rps6ka3a (Ribosomal protein S6 kinase) in Danio rerio

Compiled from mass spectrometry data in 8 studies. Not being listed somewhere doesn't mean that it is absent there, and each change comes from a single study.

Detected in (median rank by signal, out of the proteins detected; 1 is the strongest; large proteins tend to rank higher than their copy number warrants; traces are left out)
  sperm | rank 900 of 4700 (1 study)
  gastrointestinal tract | rank 770 of 1700 (1 study)
  PAC2 cells | rank 1800 of 6400 (1 study)
  atrium | rank 1700 of 5300 (1 study)
  embryo | rank 1700 of 3800 (1 study)
  ventricle | rank 2000 of 5000 (1 study)
  larval trunk | rank 2200 of 5700 (1 study)
  liver | rank 2500 of 5200 (1 study)
  eye | rank 1800 of 2700 (1 study)

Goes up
  day 28 (late stationary phase) vs day 4 (early exponential phase) — zebrafish PAC2 embryonic cell line cultured cells — 1.8x (n=3)
  day 18 (early stationary phase) vs day 7 (mid-exponential phase) — zebrafish PAC2 embryonic cell line cultured cells — 1.6x (n=3)